Title: SYT11 (Synaptotagmin-11), Homo sapiens

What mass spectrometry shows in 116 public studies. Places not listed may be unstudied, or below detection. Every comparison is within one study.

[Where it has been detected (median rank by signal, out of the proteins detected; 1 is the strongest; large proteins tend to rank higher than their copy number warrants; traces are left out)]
- Ewing sarcoma cells [rank 1500 of 7300 (1 study)]
- iPSC-derived cortical neurons [rank 1200 of 4600 (1 study)]
- induced neurons [rank 1500 of 6500 (2 studies, 1100 to 2000)]
- cerebrospinal fluid [rank 700 of 1200 (2 studies, 420 to 990)]
- COR-L24 cells [rank 2200 of 8500 (1 study)]
- temporal cortex [rank 1600 of 4800 (2 studies, 840 to 2400)]
- differentiated neural progenitor cells [rank 2100 of 5900 (1 study)]
- IMR-90 cells [rank 2400 of 7500 (1 study)]
- diffuse intrinsic pontine glioma cells [rank 1600 of 3300 (1 study)]
- SK-MEL-2 cells [rank 2400 of 6600 (1 study)]
- patient-derived glioblastoma cells [rank 2000 of 4100 (1 study)]
- midbrain organoids [rank 2400 of 6300 (1 study)]
- RD cells (Homo sapiens with Enterovirus A71) [rank 1600 of 2600 (1 study)]
- white matter [rank 2300 of 5200 (2 studies, 2200 to 2400)]
- cortical organoids [rank 2500 of 5500 (2 studies, 2300 to 2700)]
- entorhinal cortex [rank 2300 of 4800 (1 study)]
- iPSC-derived midbrain dopaminergic neurons [rank 2800 of 6800 (2 studies, 2700 to 3000)]
- BT-549 cells [rank 3000 of 7200 (2 studies, 2600 to 3300)]
- iPSC-derived dopaminergic neurons [rank 3300 of 8800 (1 study)]
- iPSC-derived neurons [rank 3000 of 7500 (4 studies, 740 to 5200)]
- parietal cortex [rank 2200 of 3700 (1 study)]
- prefrontal cortex [rank 3400 of 8500 (1 study)]
- temporal lobe [rank 2300 of 3800 (1 study)]
- hippocampal graft (Homo sapiens with Mus musculus) [rank 3500 of 7600 (1 study)]
- brainstem [rank 2500 of 4000 (1 study)]
- substantia nigra [rank 2800 of 5000 (2 studies, 2600 to 3100)]
- skin fibroblasts [rank 3500 of 7300 (2 studies, 3100 to 3900)]
- perirhinal cortex [rank 2900 of 4900 (1 study)]
- LGG275 astrocytoma cells [rank 3200 of 5300 (1 study)]
- Ramos cells [rank 3600 of 6800 (1 study)]
- soleus muscle [rank 3300 of 5800 (1 study)]
- iPSC-derived neural cells [rank 4000 of 8300 (1 study)]
- SH-SY5Y cells [rank 3800 of 7500 (3 studies, 3700 to 4300)]
- glioblastoma [rank 4000 of 8300 (2 studies, 4000 to 4100)]
- SK-N-BE(2)-C cells [rank 3000 of 4700 (1 study)]
- dentate gyrus [rank 3200 of 4900 (1 study)]
- 1321N1 cells [rank 4700 of 11000 (1 study)]
- hippocampus [rank 3100 of 4700 (2 studies, 2900 to 3400)]
- iPSC-derived neuronal cells [rank 4000 of 7600 (1 study)]
- CD8+ CAR-T cells [rank 3800 of 6400 (1 study)]
- brain [rank 3600 of 5700 (2 studies, 3300 to 3800)]
- iPSC-derived astrocytes [rank 3700 of 6100 (2 studies, 3500 to 3900)]
- NB1 cells [rank 4400 of 8300 (2 studies, 4000 to 4700)]
- SK-N-BE(2) cells (Homo sapiens with Human alphaherpesvirus 3) [rank 3600 of 5600 (1 study)]
- CA1 region of hippocampus [rank 3600 of 5300 (1 study)]
- CD4+ T cells [rank 4400 of 7700 (1 study)]
- Huh7 cells [rank 5100 of 10000 (2 studies, 4200 to 6000)]
- cerebral organoids [rank 4400 of 7800 (1 study)]
- BE(2)-C cells [rank 4600 of 7400 (1 study)]
- osteoblasts [rank 4500 of 7100 (1 study)]
- A375 cells [rank 4300 of 6400 (2 studies, 3900 to 4700)]
- germinal vesicle oocytes [rank 4200 of 6000 (1 study)]
- thoracic aorta [rank 4500 of 6800 (1 study)]
- lymphoma cell lines [rank 5300 of 9100 (1 study)]
- HEK293 cells [rank 5300 of 8800 (2 studies, 4700 to 5900)]
- iPSC-derived astrocytes (Homo sapiens with JC polyomavirus) [rank 5300 of 7600 (1 study)]
- SK-MEL-147 cells [rank 5500 of 8000 (1 study)]
- medulloblastoma [rank 5600 of 8200 (1 study)]
- medulloblastoma tumor [rank 5600 of 8300 (1 study)]
- kidney tubular epithelial cells [rank 6200 of 9200 (1 study)]
- HCT116 cells [rank 6800 of 11000 (1 study)]

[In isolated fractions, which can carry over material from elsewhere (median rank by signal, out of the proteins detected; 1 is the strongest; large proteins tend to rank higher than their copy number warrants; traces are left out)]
- neuroblastoma xenograft, plasma membrane [rank 280 of 4400 (1 study)]
- myoblasts, membranes [rank 250 of 3000 (1 study)]
- NB-EBC1 cells, plasma membrane [rank 500 of 5000 (1 study)]
- MRC-5 cells, membranes [rank 530 of 2800 (1 study)]
- brain white matter, myelin [rank 710 of 4600 (1 study)]
- IMR-5 cells, plasma membrane [rank 800 of 4500 (1 study)]
- SK-N-BE(2)-C cells, plasma membrane [rank 880 of 4900 (1 study)]
- glioblastoma cells, mitochondria-associated membranes [rank 1200 of 7500 (1 study)]
- SH-SY5Y cells, plasma membrane [rank 1000 of 4600 (1 study)]
- NBL-S cells, plasma membrane [rank 1100 of 4800 (1 study)]
- NGP cells, plasma membrane [rank 1300 of 5500 (1 study)]
- angular gyrus, sarkosyl-insoluble fraction [rank 1500 of 7500 (1 study)]
- IMR-90 cells, insoluble fraction [rank 1600 of 7300 (1 study)]

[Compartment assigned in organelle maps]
- plasma membrane (UniProt gives cytoplasmic vesicle membrane and perikaryon) [iNeurons]

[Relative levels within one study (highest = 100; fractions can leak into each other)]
- BT-549 cells 100, HCC1937 cells 17, HCC1569 cells 17, HCC1187 cells 16, down to LCC2 cells 12
- BT-549 cells 100, HCC2157 cells 13, SUM185PE cells 13, MDA-MB-231 cells 13, down to HCC1937 cells 10
- COG-LL-402h cells 100, COG-LL-319h cells 50, COG-LL-317 cells 49, 380 cells 46, down to DND-41 cells 7
- COR-L24 cells 100, TT cells 4, KYSE-270 cells 1

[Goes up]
- human A375 melanoma cells; vemurafenib (24 h) vs untreated: 1.8-fold (n=3)
- human A375 melanoma cells; CR-1-31-B (10 nM, 36 h) vs DMSO: quantified only in A375 CR-1-31-B (n=4)
- primary human coronary artery endothelial cells cultured for 7 days; 1% O2 vs 20% O2 for 7 days: quantified only in 1% O2 (n=5)
- 10-week cortical organoids differentiated from human induced pluripotent stem cells vs human induced pluripotent stem cells (UCLiOO017-A-1 line); cortical organoids (IDMA medium) vs undifferentiated iPSCs: quantified only in IDMA organoid (n=3)
- 10-week cortical organoids differentiated from human induced pluripotent stem cells vs human induced pluripotent stem cells (UCLiOO017-A-1 line); cortical organoids (BrainPhys medium) vs undifferentiated iPSCs: quantified only in BrainPhys organoid (n=3)
- cultured human cells (FamC set); Torin plus ATR inhibitor vs Torin alone: 3.7-fold (n=4)
- cultured human cells (FamB set); Torin plus ATR inhibitor vs Torin alone: 3.6-fold (n=4)
- human neural stem cells differentiated in culture for 14 days vs human neural stem cells in culture; 14 days of differentiation (PBS) vs undifferentiated: 1.6-fold (n=3)
- patient-derived GNS166 glioma stem cells cultured as adherent neural stem cell cultures; 5 µM FRB56 vs untreated: 1.8-fold (n=4)
- human GSC456 glioblastoma stem cells; YRDC knockdown vs control knockdown, both in high threonine medium: 1.4-fold (n=4)
- human HCCLM3 hepatocellular carcinoma cells; TGFB1 (10 ng/mL, 48 h) vs untreated: 2.6-fold (n=3)
- human HFFF-TERT fibroblasts; MG132 (from 2 h after infection) vs no MG132, in vaccinia virus infection at 12 h: 2.7-fold (n=3)
- human HT-1080 fibrosarcoma cells; elesclomol with CuCl2 vs vehicle (DMSO): 1.7-fold (n=3)
- human HT-1080 fibrosarcoma cells; RSL3 vs vehicle (DMSO): 1.9-fold (n=3)
- human Huh7 hepatoma cells; 1 mM FAC vs untreated: 1.7-fold (n=4)
- human Huh7 hepatoma cells; 10 mM FAC vs untreated: 2.5-fold (n=4)
- human Huh7 hepatoma cells; 1 mM FAC with copper vs untreated: 1.9-fold (n=4)
- human Huh7 hepatoma cells; 10 mM FAC with copper vs untreated: 2.3-fold (n=4)
- human hiPSC-derived Ngn2-induced neurons vs human hiPSCs; Ngn2-induced neurons (18 days) vs hiPSCs: 26-fold (n=2)
- human iPSC-derived NGN2-induced glial-free excitatory neurons (igNeurons) differentiated from iPSCs; 9 days of differentiation vs undifferentiated iPSCs: 7.2-fold (n=3)
- human iPSC-derived NGN2-induced glial-free excitatory neurons (igNeurons) differentiated from iPSCs; day 40 neurons vs undifferentiated iPSCs: 7.2-fold (n=3)
- human iPSC-derived cells carrying doxycycline-inducible NGN2, cultured feeder-free; day 7 of neuronal induction vs undifferentiated iPSCs: quantified only in Day 7 neurons (n=3)
- human iPSC-derived cells carrying doxycycline-inducible NGN2, cultured feeder-free; day 14 of neuronal induction vs undifferentiated iPSCs: quantified only in Day 14 neurons (n=3)
- human KOLF2.1J iPSCs differentiated into neurons in culture; day 7 of neuronal differentiation vs undifferentiated iPSCs: 6.4-fold (n=5)
- human KOLF2.1J iPSCs differentiated into neurons in culture; day 10 of neuronal differentiation vs undifferentiated iPSCs: 10-fold (n=5)
- human KOLF2.1J iPSCs differentiated into neurons in culture; day 14 of neuronal differentiation vs undifferentiated iPSCs: 15-fold (n=5)
- human KOLF2.1J iPSCs differentiated into neurons in culture; day 21 of neuronal differentiation vs undifferentiated iPSCs: 18-fold (n=5)
- human KOLF2.1J iPSCs differentiated into neurons in culture; day 28 of neuronal differentiation vs undifferentiated iPSCs: 19-fold (n=5)
- human NGN3-inducible iPSC-derived neurons (NGN3m line) differentiated in culture; day 5 vs day 0 of doxycycline-induced NGN3 differentiation: quantified only in Day 5 (n=3)
- human NGN3-inducible iPSC-derived neurons (NGN3m line) differentiated in culture; day 5 vs day 3 of doxycycline-induced NGN3 differentiation: 4.7-fold (n=3)
- human K029A melanoma cells; pitavastatin (24 h) vs DMSO, in BRAF-inhibitor resistant cells: 2.3-fold (n=3)
- human K029A melanoma cells; chronic BRAF-inhibitor resistant vs parental, both DMSO-treated: 3.3-fold (n=3)
- chronically BRAF-inhibitor adapted human K029A melanoma cells; pitavastatin (24 h) vs DMSO, in LacZ-expressing cells: 1.8-fold (n=3)
- human KGN granulosa tumor cells; PUM2 siRNA vs non-targeting siRNA: 1.5-fold (n=3)
- human LUHMES cells differentiated towards neurons in culture; day 15 of differentiation vs day 0, wild type: quantified only in WT day 15 (n=3)
- early-stage non-small cell lung cancer tumours; large cell neuroendocrine carcinoma vs adenocarcinoma: 1.5-fold (n=10)
- human LX2 hepatic stellate cells; A-83-01 vs no inhibitor, both with TGFb: 1.7-fold (n=3)
- human iPSC-derived patterned motor neurons; differentiation time point 10 vs time point 1: 10-fold (n=2)
- human ReNcell neural stem cells differentiated into neurons; day 3 vs day 0 of neuronal induction, 2D culture: 1.5-fold (n=2)
- human ReNcell neural stem cells differentiated into neurons; day 8 vs day 0 of neuronal induction, 2D culture: 1.6-fold (n=2)
- human ReNcell neural stem cells differentiated into neurons; day 18 vs day 0 of neuronal induction, 2D culture: 1.6-fold (n=2)
- retinoic acid-differentiated human SH-SY5Y neuroblastoma cells; BCH-HSP-C01 vs DMSO vehicle, in AP4B1 wild type cells: 1.6-fold (n=6)
- human SH-SY5Y neuroblastoma cells; differentiated vs undifferentiated, wild type: 3.1-fold (n=3)
- human SH-SY5Y neuroblastoma cells; retinoic acid in 10% FBS for 6 days vs undifferentiated: 3.2-fold (n=3)
- human SH-SY5Y neuroblastoma cells; retinoic acid then retinoic acid plus TPA in 10% FBS for 6 days vs undifferentiated: 2.1-fold (n=3)
- human SH-SY5Y neuroblastoma cells; retinoic acid in 3% FBS for 6 days vs undifferentiated: 3.2-fold (n=3)
- human SH-SY5Y neuroblastoma cells; retinoic acid then retinoic acid plus TPA in 3% FBS for 6 days vs undifferentiated: 2.3-fold (n=3)
- human SK-N-BE2 neuroblastoma cells; VZV infection (30 h) vs uninfected: 1.5-fold (n=4)
- intact dorsal forebrain-enriched telencephalic organoids grown from human H9 embryonic stem cells; day 90 vs day 60: 1.3-fold (n=3)
- primary human umbilical vein endothelial cells (HUVEC); 1 mM glyoxal (48 h) vs untreated: 1.5-fold (n=4)

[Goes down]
- primary human brain astrocytes cultured from healthy cortical tissue; SARS-CoV-2 infection vs mock: 1.3-fold (n=3)
- brain organoids derived from human induced pluripotent stem cells; prototypic OROV BeAn infection vs mock: 2.2-fold (n=3)
- embryoid bodies differentiated from human HS980 embryonic stem cells vs human HS980 embryonic stem cells; embryoid body differentiation vs undifferentiated stem cells: 1.7-fold (n=3)
- NP-40-insoluble fraction of human IMR90 lung fibroblasts; replicative senescent vs proliferative: 1.9-fold (n=4)
- NP-40-insoluble fraction of human IMR90 lung fibroblasts; replicative senescent vs proliferative, both ATP-supplemented: 1.8-fold (n=4)
- NP-40-soluble fraction of human IMR90 lung fibroblasts; replicative senescent vs proliferative: 2-fold (n=4)
- NP-40-soluble fraction of human IMR90 lung fibroblasts; replicative senescent vs proliferative, both ATP-supplemented: 1.8-fold (n=4)
- total lysate of human IMR90 lung fibroblasts; replicative senescent vs proliferative: 1.8-fold (n=4)
- proliferative early-passage human IMR90 lung fibroblasts; Inflachromene (5 days) vs untreated: 2.1-fold (n=3)
- proliferative early-passage human IMR90 lung fibroblasts; hydrogen peroxide (2 h, lysed 24 h later) vs untreated: 2.3-fold (n=3)
- human IMR90 lung fibroblasts; replicative senescence vs proliferative: 1.5-fold (n=4)
- human induced pluripotent stem cells 201B7 vs human dermal fibroblasts HDF1388 in culture; iPSC 201B7 vs parental dermal fibroblasts: 5.5-fold (n=3)
- small extracellular vesicles from the supernatant of human iPSC-derived astrocytes; TNFα and IL-1β stimulation (14 days) vs unstimulated: 2.3-fold (n=5)
- human K029A melanoma cells; pitavastatin plus GGPP vs pitavastatin alone, in BRAF-inhibitor resistant cells: 2-fold (n=3)
- Mel-167 circulating melanoma tumor cell line with doxycycline-inducible CTTN shRNA; doxycycline-induced CTTN knockdown vs uninduced: 2.2-fold (n=3)
- human U251 glioblastoma cells under continuous temozolomide treatment; temozolomide for 21 days vs untreated: 1.7-fold (n=5)
- human WI-38 fibroblast cells; aging vs control: 2.7-fold

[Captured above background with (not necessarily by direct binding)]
- anti-HA pull-downs from human glioblastoma cells; CD47 pull-down vs control vector: quantified only in CD47 full length (n=3)
- streptavidin pull-downs from patient-derived glioblastoma culture U3017MG; endocytosed biotinylated capture vs control capture, hypoxia: quantified only in Endocytosed hypoxia (n=3)
- anti-ITM2B immunoprecipitates from post-mortem human retina; mouse anti-ITM2B pull-down vs mouse IgG control: 15-fold (n=3, technical repeats)
- immunoprecipitates from human U2OS cells; MCL1 pull-down vs control IgG, in control siRNA cells: quantified only in MCL1 IP, control siRNA (n=3)
- immunoprecipitates from human U2OS cells; MCL1 pull-down vs control IgG, in HUWE1 siRNA cells: quantified only in MCL1 IP, HUWE1 knockdown (n=3)

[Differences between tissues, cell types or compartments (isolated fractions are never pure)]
- extracellular vesicles isolated by density gradient from postmortem brain tissue of individuals with Alzheimer's disease; density fraction 4 (endo-lysosomal-enriched EVs) vs fraction 1 (plasma membrane-enriched EVs): 4.3-fold higher (n=8)
- extracellular vesicles isolated by density gradient from postmortem brain tissue of individuals with Alzheimer's disease; density fraction 7 (mitochondria-enriched EVs) vs fraction 4 (endo-lysosomal-enriched EVs): 2.1-fold lower (n=8)
- Homo sapiens iPSC-derived cortical neurons; neurites vs somata, wild-type ZNF804A: 2-fold higher (n=5)

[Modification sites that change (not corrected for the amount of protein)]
- S117 phosphorylation (Q9BT88): human BL-2 Burkitt lymphoma cells; 30 min anti-IgM stimulation vs unstimulated, both with DMSO solvent: 1.4-fold higher (n=2)
- S134 phosphorylation (Q9BT88): human BL-2 Burkitt lymphoma cells; 30 min anti-IgM stimulation vs unstimulated, both with DMSO solvent: 1.9-fold higher (n=2)
- S70 phosphorylation (Q9BT88): human cardiac myocytes (HCM) in culture; 10% serum (10 min) vs untreated: 29-fold lower (n=4)